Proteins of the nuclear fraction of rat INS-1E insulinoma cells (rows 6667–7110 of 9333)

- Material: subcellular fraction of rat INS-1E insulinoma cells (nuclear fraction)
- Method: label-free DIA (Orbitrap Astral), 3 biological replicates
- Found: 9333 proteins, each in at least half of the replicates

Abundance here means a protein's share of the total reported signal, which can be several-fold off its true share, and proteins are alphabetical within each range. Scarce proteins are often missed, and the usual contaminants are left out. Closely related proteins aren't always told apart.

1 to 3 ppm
A0ABK0LCT6 (SH3 domain-binding glutamic acid-rich-like protein 1); AABR07034928.1; Aarsd1; Abl1; AC131360.2; Ace2; Acvr1c; Adgrl1; Adgrl2; Adk; Adprhl1; Agl; Ak4; Ammecr1; Ank1; Anpep; Ap3m2; Ap5b1; Appbp2; Araf; Arfip2; Arhgap10; Arhgap6; Arhgef18; Arl5b; Armc5; Armc6; Armcx6; Arpin.
Asic1; Asl; Ate1; Atg101; Atp5pf; Atpaf1; Atpsckmt; Atxn1; Azi2; B1WC88 (UPF0729 protein C18orf32 homolog); Bach1; Barhl1; Bcl2l14; Bicc1; Bltp3a; Blzf1; Bola1; C2cd2; C9h2orf69; C9orf72; Cables1; Calcoco1; Capn2; Carhsp1; Cars1; Cbarp; Cblb; Cc2d1a; Ccdc30.
Ccdc82; Ccdc97; Ccs; Ccsap; Cd200l1; Cd276; Cdc42ep4; Cecr2; Cep57l1; Cep89; Cerk; Cert1; Cfap410; Chic1; Chmp2b; Chordc1; Ciao1; Cibar1; Cip2a; Clstn3; Clybl; Cmbl; Cnnm1; Cnrip1; Cnst; Cntnap1; Cog3; Cog4; Coq4.
Coq7; Cox11; Cpne1; Cpne2; Crbn; Csrp1; Cstb; Cttnbp2nl; Cuta; Cutc; Dcaf5; Dcaf6; Dck; Ddc; Derl3; Dgat1; Diaph2; Dnajc5; Dock10; Dock5; Dpagt1; Dph6; Dpy19l1; Dusp3; Dut; Dyrk1b; Eapp; Ebag9; Edem1.
Efcab7; Efhd2; Egfl7; Eif2d; Elovl1; Elp5; Eml5; Entpd6; Epm2a; Ercc6l2; Esd; Esrrg; Exoc6; Fam118b; Fam13b; Fam168a; Fam185a; Fbxl16; Fbxl6; Fbxo33; Fgd1; Fgd6; Flrt2; Fmn2; Fmnl2; Foxc1; Foxo1; Gabrq; Galnt18.
Gart; Gcsh; Gdf15; Gid8; Gipc3; Gne; Gnpda1; Gpank1; Gsr; Gstm4; Gstt1; Gtf2ird2; Gtpbp2; Gtpbp8; Gyg1; Hap1; Haus1; Haus4; Haus8; Hdhd2; Hdhd3; Heatr5a; Heg1; Hmgxb3; Hpca; Hs1bp3; Hus1; Ids; Ift52.
Igsf1; Ikbkb; Ikzf2; Immp2l; Impa1; Ino80b; Irak1; Isca2; Isoc2a; Isyna1; Itpkc; Itpr2; Katnip; Kcna4; Kcnk6; Kctd7; Kiaa0232; Kics2; Kif19; Kif1b; Kif21b; Klhl25; Kyat1; Lactb; Lin54; Lmx1b; LOC102547287; Lpp; Lrfn4.
Lsm1; Lta4h; Lurap1l; Lxn; Lyst; Map2k1; Map3k5; Mapk10; Mbnl3; Mbtps1; Mcm9; Mcrip1; Med30; Med7; Mettl2; Mfsd4b4; Mindy4; Mmab; Mmp15; Mnx1; Mocs3; Msh3; Msn; Mterf4; Mtif3; Mtnap1; Mtpn; Mtres1; Mybl2.
Myg1; Myo9b; Nacad; Nap1l3; Ncoa4; Nebl; Net1; Nfatc2ip; Nhlrc2; Nhsl1; Nmral1; Nnat; Nrip3; Nubp1; Nubp2; Nudc; Nudt11; Ogfr; Osbpl10; Osbpl6; Osgepl1; P4htm; Pafah1b2; Parp2; Parp8; Pbx2; Pdcd2l; Pde1c; Pdss2.
Pfdn1; Pfdn5; Pfkfb3; Pgap4; Pgd; Pgm5; Phaf1; Phyh; Pias1; Pikfyve; Pja1; Pkn1; Pkn2; Plcb1; Plcb4; Plekhm1; Plxnc1; Pnrc1; Polk; Polr1d; Polr3b; Ppm1b; Ppp1r15b; Ppp1r3f; Ppp2r3c; Ppp3cb; Ppp4r4; Proser1; Psmd9.
Psme2; Psmg1; Ptk2b; Ptms; Pxn; Pygb; Q5M888 (UPF0415 protein C7orf25 homolog); Rab12; Rab6b; Rabep1; Rabgef1; Rap2c; Rbm33; Rbsn; Rela; Relch; Retreg3; Rfk; Rhod; Rnf138; Rnf31; Rogdi; Ropn1l; Rtel1; Rtl5; Rtn4r; Rusc1; Rusc2; Rwdd4.
Sbds; Sbf2; Sbno1; Scap; Scml4; Scyl3; Sdccag8; Sec14l1; Secisbp2l; Senp5; Sgpp1; Sh3bgrl3; Sigirr; Six3; Slc25a30; Slc29a1; Slc35a2; Slc35b3; Slc35c2; Slc35g1; Slc36a4; Slc5a3; Slc6a9; Slx1b; Smg7; Snapc4; Snf8; Snx1; Snx15.
Snx19; Sord; Sos2; Spata2; Spg11; Sptlc2; Sri; Sstr2; St8sia1; Stam2; Stard7; Stk11; Stk26; Stk39; Sypl1; Syt17; Taco1; Taf11l1; Taf1a; Taf9b; Tbc1d10b; Tbc1d17; Tbc1d20; Tbc1d22a; Tbc1d5; Tbcb; Tent5a; Tfeb; Tgfbrap1.
Tkfc; Tle4; Tmem102; Tmem184b; Tmem259; Tmem38b; Tmem41b; Tmem62; Tmem9; Tmtc2; Tmtc4; Tnfaip8l1; Topbp1; Tor3a; Traf3ip2; Trappc13; Trerf1; Trim21; Trit1; Trmt10a; Trmu; Tsen54; Tstd3; Ttc9c; Uba3; Uba6; Ube2g1; Ube2h; Ube2q2l.
Ubfd1; Ubr3; Ubr7; Ubtd1; Ulk2; Usp22; Vat1l; Vps33b; Vps54; Wdr4; Wdr41; Wdr45b; Wdr55; Wdr5b; Wdtc1; Wee1; Whr1; Wrap53; Wtip; Xkr5; Yipf1; Zbed4; Zbtb5; Zdhhc8; Zfp119bl; Zfp131; Zfp136; Zfp157; Zfp2.
Zfp239l1; Zfp358; Zfp420; Zfp758; Zfp84; Znf335; Znhit2; Znrf2; Zscan22.